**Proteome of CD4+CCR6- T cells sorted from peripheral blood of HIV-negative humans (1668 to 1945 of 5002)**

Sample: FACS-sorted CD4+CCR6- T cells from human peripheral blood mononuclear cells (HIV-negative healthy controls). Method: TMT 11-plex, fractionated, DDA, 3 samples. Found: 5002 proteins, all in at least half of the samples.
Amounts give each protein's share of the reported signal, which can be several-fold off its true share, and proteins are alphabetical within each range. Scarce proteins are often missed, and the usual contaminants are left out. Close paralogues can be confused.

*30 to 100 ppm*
gene,protein_id,protein_name
ABR,Q12979,Active breakpoint cluster region-related protein
ACAP2,Q15057,"Arf-GAP with coiled-coil, ANK repeat and PH domain-containing protein 2"
ACSF3,Q4G176,"Malonate--CoA ligase ACSF3, mitochondrial"
AGFG1,P52594,Arf-GAP domain and FG repeat-containing protein 1
AHCYL1,O43865,S-adenosylhomocysteine hydrolase-like protein 1
AKR1C3,P42330,Aldo-keto reductase family 1 member C3
ANKRD13A,Q8IZ07,Ankyrin repeat domain-containing protein 13A
APOBR,Q0VD83,Apolipoprotein B receptor
APOOL,Q6UXV4,MICOS complex subunit MIC27
APPL1,Q9UKG1,DCC-interacting protein 13-alpha
ARFGAP2,Q8N6H7,ADP-ribosylation factor GTPase-activating protein 2
ARFGEF1,Q9Y6D6,Brefeldin A-inhibited guanine nucleotide-exchange protein 1
ARPC1A,Q92747,Actin-related protein 2/3 complex subunit 1A
ATG3,Q9NT62,Ubiquitin-like-conjugating enzyme ATG3
ATP5F1D,P30049,"ATP synthase F(1) complex subunit delta, mitochondrial"
ATP5ME,P56385,"ATP synthase F(0) complex subunit e, mitochondrial"
ATXN2L,Q8WWM7,Ataxin-2-like protein
BAG6,P46379,Large proline-rich protein BAG6
BCKDHA,P12694,"2-oxoisovalerate dehydrogenase subunit alpha, mitochondrial"
BCL11B,Q9C0K0,B-cell lymphoma/leukemia 11B
BOD1L1,Q8NFC6,Biorientation of chromosomes in cell division protein 1-like 1
BRD4,O60885,Bromodomain-containing protein 4
CALU,O43852,Calumenin
CAMK2D,Q13557,Calcium/calmodulin-dependent protein kinase type II subunit delta
CAMK2G,Q13555,Calcium/calmodulin-dependent protein kinase type II subunit gamma
CARMIL2,Q6F5E8,"Capping protein, Arp2/3 and myosin-I linker protein 2"
CAVIN2,O95810,Caveolae-associated protein 2
CBL,P22681,E3 ubiquitin-protein ligase CBL
CBR3,O75828,Carbonyl reductase [NADPH] 3
CCDC88B,A6NC98,Coiled-coil domain-containing protein 88B
CD2BP2,O95400,CD2 antigen cytoplasmic tail-binding protein 2
CD3D,P04234,T-cell surface glycoprotein CD3 delta chain
CDKN1B,P46527,Cyclin-dependent kinase inhibitor 1B
CETN2,P41208,Centrin-2
CHAMP1,Q96JM3,Chromosome alignment-maintaining phosphoprotein 1
CHCHD2,Q9Y6H1,Coiled-coil-helix-coiled-coil-helix domain-containing protein 2
CHMP1A,Q9HD42,Charged multivesicular body protein 1a
CHMP7,Q8WUX9,Charged multivesicular body protein 7
CIRBP,Q14011,Cold-inducible RNA-binding protein
CISD2,Q8N5K1,CDGSH iron-sulfur domain-containing protein 2
CNP,P09543,"2',3'-cyclic-nucleotide 3'-phosphodiesterase"
COASY,Q13057,Bifunctional coenzyme A synthase
COMT,P21964,Catechol O-methyltransferase
COQ6,Q9Y2Z9,"Ubiquinone biosynthesis monooxygenase COQ6, mitochondrial"
CPPED1,Q9BRF8,Serine/threonine-protein phosphatase CPPED1
CPSF3,Q9UKF6,Cleavage and polyadenylation specificity factor subunit 3
CSTF1,Q05048,Cleavage stimulation factor subunit 1
CSTF2,P33240,Cleavage stimulation factor subunit 2
CUTA,O60888,Protein CutA
CWC15,Q9P013,Spliceosome-associated protein CWC15 homolog
CWF19L1,Q69YN2,CWF19-like protein 1
CYLD,Q9NQC7,Ubiquitin carboxyl-terminal hydrolase CYLD
DBT,P11182,"Lipoamide acyltransferase component of branched-chain alpha-keto acid dehydrogenase complex, mitochondrial"
DENND1C,Q8IV53,DENN domain-containing protein 1C
DERA,Q9Y315,Deoxyribose-phosphate aldolase
DNAJB11,Q9UBS4,DnaJ homolog subfamily B member 11
DNASE2,O00115,Deoxyribonuclease-2-alpha
DPP9,Q86TI2,Dipeptidyl peptidase 9
DRG2,P55039,Developmentally-regulated GTP-binding protein 2
DYNLL1,P63167,"Dynein light chain 1, cytoplasmic"
ECI2,O75521,Enoyl-CoA delta isomerase 2
EHD3,Q9NZN3,EH domain-containing protein 3
EHD4,Q9H223,EH domain-containing protein 4
EIF1AX,P47813,"Eukaryotic translation initiation factor 1A, X-chromosomal"
EIF2A,Q9BY44,Eukaryotic translation initiation factor 2A
EIF2AK2,P19525,"Interferon-induced, double-stranded RNA-activated protein kinase"
EIF6,P56537,Eukaryotic translation initiation factor 6
ELAC2,Q9BQ52,Zinc phosphodiesterase ELAC protein 2
EPS15L1,Q9UBC2,Epidermal growth factor receptor substrate 15-like 1
ERBIN,Q96RT1,Erbin
ETS1,P14921,Protein C-ets-1
EXOSC8,Q96B26,Exosome complex component RRP43
F10,P00742,Coagulation factor X
FABP1,P07148,"Fatty acid-binding protein, liver"
FAM162A,Q96A26,Protein FAM162A
FARSA,Q9Y285,Phenylalanine--tRNA ligase alpha subunit
FERMT1,Q9BQL6,Fermitin family homolog 1
FGD3,Q5JSP0,"FYVE, RhoGEF and PH domain-containing protein 3"
FIS1,Q9Y3D6,Mitochondrial fission 1 protein
FKBP11,Q9NYL4,Peptidyl-prolyl cis-trans isomerase FKBP11
FKBP8,Q14318,Peptidyl-prolyl cis-trans isomerase FKBP8
FLI1,Q01543,Friend leukemia integration 1 transcription factor
FTH1,P02794,Ferritin heavy chain
FTO,Q9C0B1,Alpha-ketoglutarate-dependent dioxygenase FTO
G3BP2,Q9UN86,Ras GTPase-activating protein-binding protein 2
GAK,O14976,Cyclin-G-associated kinase
GBF1,Q92538,Golgi-specific brefeldin A-resistance guanine nucleotide exchange factor 1
GEMIN5,Q8TEQ6,Gem-associated protein 5
GFM1,Q96RP9,"Elongation factor G, mitochondrial"
GIT2,Q14161,ARF GTPase-activating protein GIT2
GLB1,P16278,Beta-galactosidase
GMIP,Q9P107,GEM-interacting protein
GMPPB,Q9Y5P6,Mannose-1-phosphate guanylyltransferase catalytic subunit beta
GPD1L,Q8N335,Glycerol-3-phosphate dehydrogenase 1-like protein
GSN,P06396,Gelsolin
GSTM2,P28161,Glutathione S-transferase Mu 2
GTF2B,Q00403,Transcription initiation factor IIB
GTPBP1,O00178,GTP-binding protein 1
HBA1,P69905,Hemoglobin subunit alpha
HDGFL2,Q7Z4V5,Hepatoma-derived growth factor-related protein 2
HDLBP,Q00341,Vigilin
HIBADH,P31937,"3-hydroxyisobutyrate dehydrogenase, mitochondrial"
HM13,Q8TCT9,Signal peptide peptidase
HMGN1,P05114,Non-histone chromosomal protein HMG-14
HNRNPLL,Q8WVV9,Heterogeneous nuclear ribonucleoprotein L-like
HPCAL1,P37235,Hippocalcin-like protein 1
HPD,P32754,4-hydroxyphenylpyruvate dioxygenase
IDE,P14735,Insulin-degrading enzyme
IGBP1,P78318,Immunoglobulin-binding protein 1
IKZF3,Q9UKT9,Zinc finger protein Aiolos
INPP4A,Q96PE3,Inositol polyphosphate-4-phosphatase type I A
ITGA4,P13612,Integrin alpha-4
ITGAM,P11215,Integrin alpha-M
ITPA,Q9BY32,Inosine triphosphate pyrophosphatase
JAK1,P23458,Tyrosine-protein kinase JAK1
KYAT3,Q6YP21,Kynurenine--oxoglutarate transaminase 3
LCAT,P04180,Phosphatidylcholine-sterol acyltransferase
LIMD2,Q9BT23,LIM domain-containing protein 2
LRCH4,O75427,Leucine-rich repeat and calponin homology domain-containing protein 4
LYPLAL1,Q5VWZ2,Lysophospholipase-like protein 1
LZIC,Q8WZA0,Protein LZIC
MAN2B1,O00754,Lysosomal alpha-mannosidase
MAP2K2,P36507,Dual specificity mitogen-activated protein kinase kinase 2
MAT2B,Q9NZL9,Methionine adenosyltransferase 2 subunit beta
MAX,P61244,Protein max
MCM3,P25205,DNA replication licensing factor MCM3
MCMBP,Q9BTE3,Mini-chromosome maintenance complex-binding protein
MFAP1,P55081,Microfibrillar-associated protein 1
MGST3,O14880,"Glutathione S-transferase 3, mitochondrial"
MICOS13,Q5XKP0,MICOS complex subunit MIC13
MOB3A,Q96BX8,MOB kinase activator 3A
MORC3,Q14149,MORC family CW-type zinc finger protein 3
MRPL15,Q9P015,Large ribosomal subunit protein uL15m
MRPL39,Q9NYK5,Large ribosomal subunit protein mL39
MRPS15,P82914,Small ribosomal subunit protein uS15m
MRTO4,Q9UKD2,mRNA turnover protein 4 homolog
MST1,P26927,Hepatocyte growth factor-like protein
MT-ATP8,P03928,ATP synthase F(0) complex subunit 8
MTMR1,Q13613,Phosphatidylinositol-3-phosphate phosphatase MTMR1
MYBBP1A,Q9BQG0,Myb-binding protein 1A
NAA10,P41227,N-alpha-acetyltransferase 10
NAAA,Q02083,N-acylethanolamine-hydrolyzing acid amidase
NBEAL2,Q6ZNJ1,Neurobeachin-like protein 2
NCBP3,Q53F19,Nuclear cap-binding protein subunit 3
NCOA5,Q9HCD5,Nuclear receptor coactivator 5
NDRG3,Q9UGV2,Protein NDRG3
NDUFA12,Q9UI09,NADH dehydrogenase [ubiquinone] 1 alpha subcomplex subunit 12
NDUFA2,O43678,NADH dehydrogenase [ubiquinone] 1 alpha subcomplex subunit 2
NDUFAB1,O14561,"Acyl carrier protein, mitochondrial"
NDUFAF2,Q8N183,NADH dehydrogenase [ubiquinone] 1 alpha subcomplex assembly factor 2
NDUFB4,O95168,NADH dehydrogenase [ubiquinone] 1 beta subcomplex subunit 4
NDUFB5,O43674,"NADH dehydrogenase [ubiquinone] 1 beta subcomplex subunit 5, mitochondrial"
NDUFS7,O75251,"NADH dehydrogenase [ubiquinone] iron-sulfur protein 7, mitochondrial"
NELFA,Q9H3P2,Negative elongation factor A
NELFB,Q8WX92,Negative elongation factor B
NELFE,P18615,Negative elongation factor E
NFS1,Q9Y697,Cysteine desulfurase
NIPBL,Q6KC79,Nipped-B-like protein
NIPSNAP3A,Q9UFN0,Protein NipSnap homolog 3A
NMT1,P30419,Glycylpeptide N-tetradecanoyltransferase 1
NOMO1,Q15155,BOS complex subunit NOMO1
NOP16,Q9Y3C1,Nucleolar protein 16
OGFR,Q9NZT2,Opioid growth factor receptor
OXSR1,O95747,Serine/threonine-protein kinase OSR1
PABPC4,Q13310,Polyadenylate-binding protein 4
PAF1,Q8N7H5,RNA polymerase II-associated factor 1 homolog
PAPSS1,O43252,Bifunctional 3'-phosphoadenosine 5'-phosphosulfate synthase 1
PARP9,Q8IXQ6,Protein mono-ADP-ribosyltransferase PARP9
PARVB,Q9HBI1,Beta-parvin
PCK2,Q16822,"Phosphoenolpyruvate carboxykinase [GTP], mitochondrial"
PFDN6,O15212,Prefoldin subunit 6
PGM2L1,Q6PCE3,"Glucose 1,6-bisphosphate synthase"
PGRMC1,O00264,Membrane-associated progesterone receptor component 1
PHGDH,O43175,D-3-phosphoglycerate dehydrogenase
PICALM,Q13492,Phosphatidylinositol-binding clathrin assembly protein
PLEKHO2,Q8TD55,Pleckstrin homology domain-containing family O member 2
PLGRKT,Q9HBL7,Plasminogen receptor (KT)
PMPCB,O75439,Mitochondrial-processing peptidase subunit beta
POR,P16435,NADPH--cytochrome P450 reductase
POSTN,Q15063,Periostin
PPCS,Q9HAB8,Phosphopantothenate--cysteine ligase
PPIAL4H,A0A075B767,Peptidyl-prolyl cis-trans isomerase A-like 4H
PPP1CA,P62136,Serine/threonine-protein phosphatase PP1-alpha catalytic subunit
PPP1CB,P62140,Serine/threonine-protein phosphatase PP1-beta catalytic subunit
PPP1R8,Q12972,Nuclear inhibitor of protein phosphatase 1
PPP1R9B,Q96SB3,Neurabin-2
PPP2R2A,P63151,Serine/threonine-protein phosphatase 2A 55 kDa regulatory subunit B alpha isoform
PPP2R5A,Q15172,Serine/threonine-protein phosphatase 2A 56 kDa regulatory subunit alpha isoform
PPP3CA,Q08209,Protein phosphatase 3 catalytic subunit alpha
PRKACA,P17612,cAMP-dependent protein kinase catalytic subunit alpha
PRKACB,P22694,cAMP-dependent protein kinase catalytic subunit beta
PSD4,Q8NDX1,PH and SEC7 domain-containing protein 4
PSME3,P61289,Proteasome activator complex subunit 3
PUS1,Q9Y606,Pseudouridylate synthase 1 homolog
PWP2,Q15269,Periodic tryptophan protein 2 homolog
PYGL,P06737,"Glycogen phosphorylase, liver form"
Q6ZSR9,Q6ZSR9,Uncharacterized protein FLJ45252
RAB35,Q15286,Ras-related protein Rab-35
RAB5C,P51148,Ras-related protein Rab-5C
RAB8A,P61006,Ras-related protein Rab-8A
RABGGTA,Q92696,Geranylgeranyl transferase type-2 subunit alpha
RALA,P11233,Ras-related protein Ral-A
RAMACL,A0A3B3IU46,RNA guanine-N7 methyltransferase-activating subunit-like protein
RAP1A,P62834,Ras-related protein Rap-1A
RAP1GAP2,Q684P5,Rap1 GTPase-activating protein 2
RBBP7,Q16576,Histone-binding protein RBBP7
RBBP9,O75884,Serine hydrolase RBBP9
RBM10,P98175,RNA-binding protein 10
RBM15,Q96T37,RNA-binding protein 15
RCN3,Q96D15,Reticulocalbin-3
REXO2,Q9Y3B8,"Oligoribonuclease, mitochondrial"
RFTN1,Q14699,Raftlin
RGS14,O43566,Regulator of G-protein signaling 14
RHOF,Q9HBH0,Rho-related GTP-binding protein RhoF
RPIA,P49247,Ribose-5-phosphate isomerase
RPS27,P42677,Small ribosomal subunit protein eS27
RPS29,P62273,Small ribosomal subunit protein uS14
RRP1B,Q14684,Ribosomal RNA processing protein 1 homolog B
RRP9,O43818,U3 small nucleolar RNA-interacting protein 2
SAMD9,Q5K651,Sterile alpha motif domain-containing protein 9
SARS2,Q9NP81,"Serine--tRNA ligase, mitochondrial"
SEC61B,P60468,Protein transport protein Sec61 subunit beta
SEC62,Q99442,Translocation protein SEC62
SEH1L,Q96EE3,Nucleoporin SEH1
SEPTIN11,Q9NVA2,Septin-11
SERPINH1,P50454,Serpin H1
SFXN3,Q9BWM7,Sideroflexin-3
SGTA,O43765,Small glutamine-rich tetratricopeptide repeat-containing protein alpha
SIPA1,Q96FS4,Signal-induced proliferation-associated protein 1
SIT1,Q9Y3P8,Signaling threshold-regulating transmembrane adapter 1
SKIC3,Q6PGP7,Superkiller complex protein 3
SMAP2,Q8WU79,Stromal membrane-associated protein 2
SMNDC1,O75940,Survival of motor neuron-related-splicing factor 30
SNAP23,O00161,Synaptosomal-associated protein 23
SNRPC,P09234,U1 small nuclear ribonucleoprotein C
SNX12,Q9UMY4,Sorting nexin-12
SORD,Q00796,Sorbitol dehydrogenase
SPARC,P09486,SPARC
SRM,P19623,Spermidine synthase
SRPRB,Q9Y5M8,Signal recognition particle receptor subunit beta
SRSF10,O75494,Serine/arginine-rich splicing factor 10
SRSF11,Q05519,Serine/arginine-rich splicing factor 11
STAG1,Q8WVM7,Cohesin subunit SA-1
STAT5B,P51692,Signal transducer and activator of transcription 5B
STAU1,O95793,Double-stranded RNA-binding protein Staufen homolog 1
STXBP3,O00186,Syntaxin-binding protein 3
SUGT1,Q9Y2Z0,Protein SGT1 homolog
SUMF2,Q8NBJ7,Inactive C-alpha-formylglycine-generating enzyme 2
SYTL1,Q8IYJ3,Synaptotagmin-like protein 1
TBK1,Q9UHD2,Serine/threonine-protein kinase TBK1
TBL3,Q12788,Transducin beta-like protein 3
THOC5,Q13769,THO complex subunit 5
TMEM109,Q9BVC6,Voltage-gated monoatomic cation channel TMEM109
TMX4,Q9H1E5,Thioredoxin-related transmembrane protein 4
TPP1,O14773,Tripeptidyl-peptidase 1
TRIM22,Q8IYM9,E3 ubiquitin-protein ligase TRIM22
TRRAP,Q9Y4A5,Transformation/transcription domain-associated protein
TSC22D4,Q9Y3Q8,TSC22 domain family protein 4
TSG101,Q99816,Tumor susceptibility gene 101 protein
TTR,P02766,Transthyretin
TXNDC17,Q9BRA2,Thioredoxin domain-containing protein 17
UBE2K,P61086,Ubiquitin-conjugating enzyme E2 K
UBE2V1,Q13404,Ubiquitin-conjugating enzyme E2 variant 1
UBE2Z,Q9H832,Ubiquitin-conjugating enzyme E2 Z
UMPS,P11172,Uridine 5'-monophosphate synthase
VCPIP1,Q96JH7,Deubiquitinating protein VCPIP1
VNN1,O95497,Pantetheinase
VPS11,Q9H270,Vacuolar protein sorting-associated protein 11 homolog
VPS26B,Q4G0F5,Vacuolar protein sorting-associated protein 26B
VPS4A,Q9UN37,Vacuolar protein sorting-associated protein 4A
WASHC4,Q2M389,WASH complex subunit 4
WDR33,Q9C0J8,pre-mRNA 3' end processing protein WDR33
XAB2,Q9HCS7,Pre-mRNA-splicing factor SYF1
XRN1,Q8IZH2,5'-3' exoribonuclease 1
YTHDC1,Q96MU7,YTH domain-containing protein 1
ZC3H14,Q6PJT7,Zinc finger CCCH domain-containing protein 14
ZC3H18,Q86VM9,Zinc finger CCCH domain-containing protein 18
ZNF207,O43670,BUB3-interacting and GLEBS motif-containing protein ZNF207